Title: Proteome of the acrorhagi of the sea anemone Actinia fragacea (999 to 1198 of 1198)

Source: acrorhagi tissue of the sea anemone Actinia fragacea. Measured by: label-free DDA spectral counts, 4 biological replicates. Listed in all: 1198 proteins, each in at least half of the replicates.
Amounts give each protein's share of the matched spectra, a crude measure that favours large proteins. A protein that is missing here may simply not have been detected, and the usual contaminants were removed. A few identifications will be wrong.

• Uncharacterized protein LOC116300680 isoform X1 (LOC116300680) | 190 ppm
• Large ribosomal subunit protein uL15 (LOC116293850) | 190 ppm
• Cystatin-B-like (LOC116289937) | 190 ppm
• Protein LSM14 homolog A-like (LOC116304728) | 190 ppm, found in 3 of 4
• Collagen alpha chain-like (LOC116301179) | 190 ppm, found in 3 of 4
• 3-hydroxyisobutyryl-CoA hydrolase, mitochondrial (LOC116292511) | 190 ppm, found in 3 of 4
• Intersectin-1-like isoform X1 (LOC116291310) | 190 ppm
• Large ribosomal subunit protein eL14 (LOC116297418) | 180 ppm, found in 3 of 4
• Nucleoprotein TPR-like isoform X1 (LOC116308293) | 180 ppm, found in 3 of 4
• non-specific serine/threonine protein kinase (LOC116293636) | 170 ppm, found in 2 of 4
• receptor protein-tyrosine kinase (LOC116297618) | 170 ppm, found in 2 of 4
• Transcriptional activator protein Pur-beta-like isoform X1 (LOC116306205) | 170 ppm, found in 2 of 4
• Sorting nexin-30-like (LOC116300180) | 170 ppm, found in 2 of 4
• mRNA (guanine-N(7))-methyltransferase (LOC116289651) | 170 ppm, found in 2 of 4
• Universal stress protein A-like protein (LOC116304095) | 170 ppm, found in 2 of 4
• Succinate--CoA ligase (LOC116305138) | 170 ppm, found in 2 of 4
• Glucose-6-phosphate isomerase (LOC116289815) | 170 ppm, found in 2 of 4
• transketolase (LOC116305455) | 170 ppm, found in 2 of 4
• Protein lin-7 homolog (LOC116293840) | 170 ppm, found in 2 of 4
• Pleckstrin homology domain-containing family F member 2-like (LOC116304452) | 170 ppm, found in 2 of 4
• 5'-nucleotidase (LOC116302708) | 170 ppm, found in 2 of 4
• T-complex protein 1 subunit beta (LOC116289398) | 170 ppm, found in 2 of 4
• vesicle-fusing ATPase (LOC116302752) | 170 ppm, found in 2 of 4
• Mitochondrial import inner membrane translocase subunit (LOC116303944) | 170 ppm, found in 2 of 4
• Endothelin-converting enzyme 1-like (LOC116288204) | 170 ppm, found in 2 of 4
• STE20-like serine/threonine-protein kinase isoform X1 (LOC116304580) | 170 ppm, found in 2 of 4
• COP1-interactive protein 1-like isoform X1 (LOC116296277) | 150 ppm, found in 3 of 4
• Temperature-induced lipocalin-1-like (LOC116304086) | 150 ppm, found in 3 of 4
• Vesicle-associated membrane protein 3-like (LOC116304659) | 150 ppm, found in 3 of 4
• Uncharacterized protein LOC116298950 isoform X1 (LOC116298950) | 150 ppm, found in 3 of 4
• Cysteine and glycine-rich protein 2-like (LOC116288088) | 150 ppm, found in 3 of 4
• Glycine-rich RNA-binding protein 2-like isoform X1 (LOC116299050) | 150 ppm, found in 3 of 4
• Adhesive plaque matrix protein 2-like (LOC116300819) | 150 ppm, found in 3 of 4
• ZP domain-containing protein-like (LOC116286478) | 150 ppm, found in 3 of 4
• Small nuclear ribonucleoprotein E (LOC116294149) | 150 ppm, found in 3 of 4
• glutamyl aminopeptidase (LOC116299877) | 150 ppm, found in 3 of 4
• Peptidase M20 domain-containing protein 2 (LOC116304721) | 150 ppm, found in 3 of 4
• Prostaglandin E synthase 3-like (LOC116299501) | 150 ppm, found in 3 of 4
• Uncharacterized protein LOC116307204 isoform X1 (LOC116307204) | 150 ppm, found in 3 of 4
• Alpha-galactosidase (LOC116299921) | 150 ppm, found in 3 of 4
• Metalloendopeptidase (LOC116289599) | 150 ppm, found in 3 of 4
• Neurogenic locus notch homolog protein 1-like (LOC116300379) | 150 ppm, found in 3 of 4
• Eukaryotic translation initiation factor 4H (LOC116308082) | 150 ppm, found in 3 of 4
• Protein transport protein Sec61 subunit beta (LOC116295450) | 150 ppm, found in 3 of 4
• MOB-like protein phocein (LOC116298135) | 150 ppm, found in 3 of 4
• Eukaryotic translation initiation factor 2 subunit 2 (LOC116302125) | 150 ppm, found in 3 of 4
• Uncharacterized protein LOC116305274 (LOC116305274) | 150 ppm, found in 3 of 4
• Small nuclear ribonucleoprotein Sm D2 (LOC116288406) | 150 ppm, found in 3 of 4
• Uncharacterized protein LOC116295757 isoform X1 (LOC116295757) | 150 ppm, found in 3 of 4
• Aminopeptidase (LOC116296265) | 150 ppm, found in 3 of 4
• 40S ribosomal protein S14 (LOC116290846) | 150 ppm, found in 3 of 4
• Uncharacterized protein LOC116291411 (LOC116291411) | 150 ppm, found in 3 of 4
• Aminoacyl tRNA synthase complex-interacting multifunctional protein 1-like (LOC116293094) | 150 ppm, found in 3 of 4
• Sushi, von Willebrand factor type A, EGF and pentraxin domain-containing protein 1-like (LOC116305052) | 150 ppm, found in 3 of 4
• Anthrax toxin receptor 1-like (LOC116308319) | 150 ppm, found in 3 of 4
• Coadhesin-like (LOC116307563) | 150 ppm, found in 3 of 4
• Ras-related protein Rab-3-like (LOC116298176) | 150 ppm, found in 3 of 4
• Tetraspanin (LOC116293847) | 150 ppm, found in 3 of 4
• Uncharacterized protein LOC116301420 (LOC116301420) | 150 ppm, found in 3 of 4
• Dickkopf-related protein 3-like (LOC116298112) | 150 ppm, found in 3 of 4
• Allene oxide synthase-lipoxygenase protein-like (LOC116307613) | 140 ppm, found in 2 of 4
• peptidylprolyl isomerase (LOC116308236) | 140 ppm, found in 2 of 4
• Arfaptin-2-like isoform X1 (LOC116286661) | 140 ppm, found in 2 of 4
• Cytochrome c oxidase subunit NDUFA4-like (LOC116300047) | 140 ppm, found in 2 of 4
• Coatomer subunit delta (LOC116287257) | 140 ppm, found in 2 of 4
• MICOS complex subunit MIC60 (LOC116307369) | 140 ppm, found in 2 of 4
• CDK5 regulatory subunit-associated protein 3-like (LOC116293494) | 140 ppm, found in 2 of 4
• Leukocyte elastase inhibitor-like (LOC116293968) | 140 ppm, found in 2 of 4
• NAD(P)H-hydrate epimerase (LOC116286251) | 140 ppm, found in 3 of 4
• Proteasome subunit beta (LOC116296427) | 140 ppm, found in 3 of 4
• Uncharacterized protein LOC116288233 isoform X1 (LOC116288233) | 140 ppm, found in 3 of 4
• Hemicentin-2-like (LOC116307467) | 140 ppm, found in 3 of 4
• Golgin subfamily A member 4-like isoform X1 (LOC116302960) | 140 ppm, found in 3 of 4
• Calmodulin-A-like (LOC116302053) | 140 ppm, found in 3 of 4
• Cochlin-like isoform X1 (LOC116287970) | 140 ppm, found in 3 of 4
• Uncharacterized protein LOC116302132 (LOC116302132) | 140 ppm, found in 3 of 4
• Ubiquitin-associated protein 2-like isoform X1 (LOC116294621) | 140 ppm, found in 3 of 4
• Protein CDV3 homolog (LOC116291778) | 100 ppm, found in 2 of 4
• legumain (LOC116300537) | 99 ppm, found in 2 of 4
• D-erythrulose reductase-like (LOC116308642) | 99 ppm, found in 2 of 4
• Thimet oligopeptidase-like (LOC116297513) | 99 ppm, found in 2 of 4
• 15-hydroxyprostaglandin dehydrogenase (LOC116289813) | 99 ppm, found in 2 of 4
• Protein-L-isoaspartate(D-aspartate) O-methyltransferase (LOC116289658) | 99 ppm, found in 2 of 4
• Uncharacterized protein LOC116289133 (LOC116289133) | 99 ppm, found in 2 of 4
• Pre-mRNA-splicing regulator WTAP-like (LOC116295831) | 96 ppm, found in 2 of 4
• Elongation factor 1-gamma (LOC116295945) | 96 ppm, found in 2 of 4
• Synaptosomal-associated protein (LOC116295592) | 96 ppm, found in 2 of 4
• SPARC-like (LOC116297971) | 96 ppm, found in 2 of 4
• Uncharacterized protein LOC116288498 isoform X1 (LOC116288498) | 96 ppm, found in 2 of 4
• Complement component 1 Q subcomponent-binding protein, mitochondrial-like (LOC116287896) | 96 ppm, found in 2 of 4
• Short-chain collagen C4-like (LOC116304598) | 96 ppm, found in 2 of 4
• Endothelin-converting enzyme homolog (LOC116293442) | 96 ppm, found in 2 of 4
• Endothelin-converting enzyme homolog (LOC116296523) | 96 ppm, found in 2 of 4
• Small ribosomal subunit protein uS4 (LOC116298880) | 96 ppm, found in 2 of 4
• Cell wall protein IFF6-like (LOC116299667) | 96 ppm, found in 2 of 4
• Syntaxin-8-like isoform X1 (LOC116307454) | 96 ppm, found in 2 of 4
• Fibropellin-1-like isoform X1 (LOC116306791) | 96 ppm, found in 2 of 4
• Endothelin-converting enzyme 1-like (LOC116293648) | 87 ppm, found in 2 of 4
• Aminopeptidase NAALADL1-like (LOC116296705) | 87 ppm, found in 2 of 4
• Uncharacterized protein LOC116307040 (LOC116307040) | 87 ppm, found in 2 of 4
• Guanylate-binding protein 2-like (LOC116308679) | 87 ppm, found in 2 of 4
• Uncharacterized protein LOC116288338 (LOC116288338) | 87 ppm, found in 2 of 4
• UBX domain-containing protein 4 (LOC116305074) | 87 ppm, found in 2 of 4
• Extended synaptotagmin-2-A-like isoform X1 (LOC116301742) | 87 ppm, found in 2 of 4
• Actin-related protein 3 (LOC116306201) | 87 ppm, found in 2 of 4
• Major vault protein (LOC116290889) | 87 ppm, found in 2 of 4
• Unconventional myosin-VI-like isoform X1 (LOC116306798) | 87 ppm, found in 2 of 4
• T-complex protein 1 subunit theta (LOC116290694) | 87 ppm, found in 2 of 4
• Translation elongation factor 2-like (LOC116294198) | 87 ppm, found in 2 of 4
• Rab GTPase-binding effector protein 1-like (LOC116288885) | 87 ppm, found in 2 of 4
• Prefoldin subunit 4 (LOC116289856) | 87 ppm, found in 2 of 4
• Homer protein homolog 2-like isoform X1 (LOC116294609) | 87 ppm, found in 2 of 4
• Uncharacterized protein LOC116299931 (LOC116299931) | 87 ppm, found in 2 of 4
• Glutamine synthetase (LOC116301296) | 87 ppm, found in 2 of 4
• trans-L-3-hydroxyproline dehydratase (LOC116300698) | 87 ppm, found in 2 of 4
• Anoctamin (LOC116301915) | 87 ppm, found in 2 of 4
• NudC domain-containing protein 1 (LOC116296445) | 87 ppm, found in 2 of 4
• Large proline-rich protein BAG6 (LOC116291962) | 87 ppm, found in 2 of 4
• Protein-L-isoaspartate O-methyltransferase (LOC116293416) | 87 ppm, found in 2 of 4
• Histone-binding protein RBBP7 (LOC116305312) | 87 ppm, found in 2 of 4
• Sodium/calcium exchanger NCL1-like isoform X1 (LOC116296137) | 87 ppm, found in 2 of 4
• 15-hydroxyprostaglandin dehydrogenase (LOC116289825) | 87 ppm, found in 2 of 4
• Tubulin alpha chain (LOC116294080) | 87 ppm, found in 2 of 4
• Serine-arginine protein 55-like isoform X1 (LOC116304818) | 87 ppm, found in 2 of 4
• Protein phosphatase 1B-like (LOC116297018) | 87 ppm, found in 2 of 4
• RNA-binding protein Nova-1-like isoform X1 (LOC116301726) | 87 ppm, found in 2 of 4
• Poly(RC)-binding protein 3-like (LOC116296707) | 87 ppm, found in 2 of 4
• Calretinin-like isoform X1 (LOC116306418) | 87 ppm, found in 2 of 4
• Ragulator complex protein LAMTOR1 (LOC116292594) | 87 ppm, found in 2 of 4
• Guanine nucleotide-binding protein subunit beta-1 (LOC116297525) | 87 ppm, found in 2 of 4
• small monomeric GTPase (LOC116290993) | 87 ppm, found in 2 of 4
• Lupus La protein homolog (LOC116298004) | 87 ppm, found in 2 of 4
• Interleukin enhancer-binding factor 2 homolog (LOC116308318) | 87 ppm, found in 2 of 4
• Syntaxin-like (LOC116289674) | 87 ppm, found in 2 of 4
• Aminopeptidase (LOC116287513) | 87 ppm, found in 2 of 4
• Nicastrin (LOC116299907) | 87 ppm, found in 2 of 4
• Myosin-3-like (LOC116298278) | 87 ppm, found in 2 of 4
• Early endosome antigen 1-like (LOC116303071) | 87 ppm, found in 2 of 4
• ADP-ribosylhydrolase ARH1 (LOC116298878) | 87 ppm, found in 2 of 4
• Microtubule-associated protein RP/EB family member 1-like (LOC116288783) | 87 ppm, found in 2 of 4
• Lipoxygenase homology domain-containing protein 1-like (LOC116296752) | 87 ppm, found in 2 of 4
• Xaa-Pro aminopeptidase 1-like (LOC116306636) | 87 ppm, found in 2 of 4
• Pancreatic secretory granule membrane major glycoprotein GP2-like (LOC116300795) | 87 ppm, found in 2 of 4
• Elongation factor 1-beta (LOC116294457) | 87 ppm, found in 2 of 4
• Programmed cell death protein 4 (LOC116296343) | 87 ppm, found in 2 of 4
• UDP-glucose 4-epimerase (LOC116288782) | 87 ppm, found in 2 of 4
• Amine oxidase (LOC116308554) | 87 ppm, found in 2 of 4
• hydroxymethylbilane synthase (LOC116295972) | 87 ppm, found in 2 of 4
• Syntenin-1-like (LOC116303745) | 87 ppm, found in 2 of 4
• Protein mono-ADP-ribosyltransferase PARP12-like (LOC116300153) | 87 ppm, found in 2 of 4
• Protein phosphatase 1 regulatory subunit 7-like (LOC116304666) | 87 ppm, found in 2 of 4
• E3 ubiquitin-protein ligase TRIM71-like (LOC116301665) | 87 ppm, found in 2 of 4
• E2 ubiquitin-conjugating enzyme (LOC116296149) | 87 ppm, found in 2 of 4
• Uncharacterized protein LOC116287885 (LOC116287885) | 87 ppm, found in 2 of 4
• 26S proteasome regulatory subunit 10B (LOC116301653) | 87 ppm, found in 2 of 4
• Endoplasmic reticulum resident protein 44-like (LOC116306711) | 87 ppm, found in 2 of 4
• Dolichyl-diphosphooligosaccharide--protein glycosyltransferase 48 kDa subunit (LOC116293889) | 87 ppm, found in 2 of 4
• Biliverdin reductase A-like (LOC116290024) | 87 ppm, found in 2 of 4
• non-specific serine/threonine protein kinase (LOC116299811) | 87 ppm, found in 2 of 4
• Annexin (LOC116292804) | 87 ppm, found in 2 of 4
• Isocitrate dehydrogenase (LOC116307767) | 87 ppm, found in 2 of 4
• procollagen-proline 3-dioxygenase (LOC116308765) | 87 ppm, found in 2 of 4
• Calcium homeostasis modulator protein 5-like (LOC116301462) | 87 ppm, found in 2 of 4
• Uncharacterized protein LOC116293405 (LOC116293405) | 87 ppm, found in 2 of 4
• Pericentriolar material 1 protein-like isoform X1 (LOC116292407) | 87 ppm, found in 2 of 4
• Uncharacterized protein LOC116296511 (LOC116296511) | 87 ppm, found in 2 of 4
• GTP:AMP phosphotransferase, mitochondrial (LOC116287965) | 87 ppm, found in 2 of 4
• methylmalonyl-CoA mutase (LOC116299207) | 87 ppm, found in 2 of 4
• Alpha-2-macroglobulin receptor-associated protein-like (LOC116289409) | 87 ppm, found in 2 of 4
• Serine protease K12H4.7 (LOC116303022) | 87 ppm, found in 2 of 4
• Calcium-transporting ATPase (LOC116299016) | 87 ppm, found in 2 of 4
• Dynactin subunit 3-like isoform X1 (LOC116286714) | 87 ppm, found in 2 of 4
• F-actin-capping protein subunit alpha (LOC116307558) | 87 ppm, found in 2 of 4
• Uncharacterized protein ZK1073.1-like (LOC116302426) | 87 ppm, found in 2 of 4
• C3 and PZP-like alpha-2-macroglobulin domain-containing protein 8 (LOC116306501) | 87 ppm, found in 2 of 4
• Coiled-coil domain-containing protein 22 homolog (LOC116292606) | 87 ppm, found in 2 of 4
• Methyltransferase-like protein 27 (LOC116301139) | 87 ppm, found in 2 of 4
• Uncharacterized protein LOC116300761 (LOC116300761) | 87 ppm, found in 2 of 4
• RING-type E3 ubiquitin transferase (LOC116300724) | 87 ppm, found in 2 of 4
• Caspase-3-like (LOC116305833) | 87 ppm, found in 2 of 4
• Arsenite methyltransferase (LOC116304912) | 87 ppm, found in 2 of 4
• Caspase-3-like isoform X1 (LOC116303938) | 87 ppm, found in 2 of 4
• Medium-chain specific acyl-CoA dehydrogenase, mitochondrial (LOC116293802) | 87 ppm, found in 2 of 4
• Phospholipase D3-like (LOC116287953) | 87 ppm, found in 2 of 4
• Large ribosomal subunit protein uL30 (LOC116297251) | 87 ppm, found in 2 of 4
• Leucine-rich repeat-containing protein 59-like (LOC116300275) | 87 ppm, found in 2 of 4
• Uncharacterized protein LOC116296666 (LOC116296666) | 87 ppm, found in 2 of 4
• F-box protein At5g06550-like (LOC116300140) | 87 ppm, found in 2 of 4
• DBH-like monooxygenase protein 1 homolog (LOC116309060) | 87 ppm, found in 2 of 4
• Histone-binding protein N1/N2-like isoform X1 (LOC116293519) | 87 ppm, found in 2 of 4
• Electron transfer flavoprotein subunit beta (LOC116292106) | 87 ppm, found in 2 of 4
• Oligomycin sensitivity conferral protein (LOC116305289) | 87 ppm, found in 2 of 4
• DnaJ homolog subfamily C member 5-like isoform X1 (LOC116299053) | 87 ppm, found in 2 of 4
• Uncharacterized protein LOC116298394 isoform X1 (LOC116298394) | 48 ppm, found in 2 of 4
• Prominin-1-A-like (LOC116296888) | 48 ppm, found in 2 of 4
• Dystrobrevin beta-like (LOC116290881) | 48 ppm, found in 2 of 4
• Vacuolar protein-sorting-associated protein 25 (LOC116294673) | 48 ppm, found in 2 of 4
• Uncharacterized protein LOC116302021 isoform X2 (LOC116302021) | 48 ppm, found in 2 of 4
• Uncharacterized protein LOC116286319 (LOC116286319) | 48 ppm, found in 2 of 4
• receptor protein-tyrosine kinase (LOC116300137) | 48 ppm, found in 2 of 4